Targeted metabolite panel of serum from healthy human adults

Serum from healthy adults, collected as controls in a study of idiopathic inflammatory myopathy, was analysed with a commercial targeted kit. The kit quantifies amino acids and biogenic amines by liquid chromatography and acylcarnitines, phosphatidylcholines, lysophosphatidylcholines and sphingomyelins by flow-injection tandem mass spectrometry. The kit measures a predefined panel of compounds, and lipids are reported as sums of species sharing a total chain length and number of double bonds.

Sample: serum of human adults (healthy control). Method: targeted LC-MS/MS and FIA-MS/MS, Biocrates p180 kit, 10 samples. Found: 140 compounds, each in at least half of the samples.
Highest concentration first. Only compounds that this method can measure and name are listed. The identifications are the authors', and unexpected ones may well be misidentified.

- Glutamine
- Alanine
- Glycine
- Lysine
- Valine
- Leucine
- Glutamic acid
- Serine
- PC 34:2
- Threonine
- Arginine
- PC 36:2
- Proline
- LPC 16:0
- PC 34:1
- Ornithine
- Phenylalanine
- SM 34:0;O2
- Histidine
- Isoleucine
- PC 36:4
- Taurine
- Tryptophan
- PC 38:6
- PC 36:3
- Tyrosine
- Creatinine
- PC 38:4
- SM 42:1;O2
- Asparagine
- LPC 18:0
- Aspartic acid
- Carnitine
- PC 36:1
- PC 38:5
- Citrulline
- PC 40:6
- Methionine
- PC 38:3
- SM 36:0;O2
- LPC 18:2
- PC 36:5
- LPC 18:1
- SM 42:0;O2
- SM 34:1;O2
- SM 36:1;O2
- SM 40:1;O3
- PC O-36:4
- PC O-38:5
- PC O-40:5
- SM 40:2;O3
- PC O-38:4
- PC 32:0
- trans-4-Hydroxyproline
- PC O-36:1
- PC O-36:2
- PC O-36:5
- PC 34:3
- PC O-38:3
- PC O-34:2
- PC 40:5
- PC O-34:3
- PC O-38:6
- LPC 20:4
- CAR 2:0
- PC O-34:1
- PC 32:1
- PC O-36:3
- PC O-40:6
- SM 32:1;O3
- PC O-40:4
- PC O-42:5
- PC 36:0
- PC O-40:3
- SM 34:1;O3
- PC O-38:2
- PC 38:0
- PC 40:4
- LPC 16:1
- PC O-38:0
- PC O-38:1
- LPC 17:0
- PC 30:0
- PC 38:1
- PC O-32:1
- Kynurenine
- PC 28:1
- PC 32:2
- Methionine sulfoxide
- PC O-40:2
- LPC 20:3
- PC O-40:1
- PC O-42:4
- PC O-42:3
- SM 42:1;O3
- PC O-34:0
- PC 40:3
- PC O-44:6
- PC O-44:5
- PC 36:6
- PC O-36:0
- PC 40:2
- N-Acetylornithine
- PC 34:4
- PC O-42:2
- PC O-32:2
- PC 42:0
- PC 42:6
- Serotonin
- 2-Aminoadipic acid [found in 8 of 10]
- ADMA
- PC 42:4
- PC O-42:1
- PC 42:2
- PC 42:5
- SDMA
- PC 40:1 [found in 6 of 10]
- PC O-44:4
- SM 38:2;O2
- PC 42:1
- PC 32:3
- CAR 3:0
- PC O-30:1
- PC O-42:0 [found in 6 of 10]
- SM 44:1;O2
- PC O-30:0
- LPC 28:1 [found in 6 of 10]
- Spermidine
- LPC 28:0
- CAR 18:1 [found in 8 of 10]
- CAR 16:0
- CAR 4:0
- LPC 26:0
- PC O-30:2
- PC O-44:3
- CAR 14:1 [found in 9 of 10]
- SM 44:0;O2
- PC 24:0 [found in 9 of 10]
- CAR 18:2 [found in 8 of 10]
- CAR 18:0 [found in 9 of 10]

Free amino acids lead the list, with glutamine, alanine and glycine highest, as is typical of circulating blood. Phosphatidylcholines with 34 and 36 carbons and lysophosphatidylcholine 16:0 are the most abundant lipids, reflecting lipoprotein composition. Long-chain acylcarnitines sit near the bottom, consistent with their low concentrations in serum.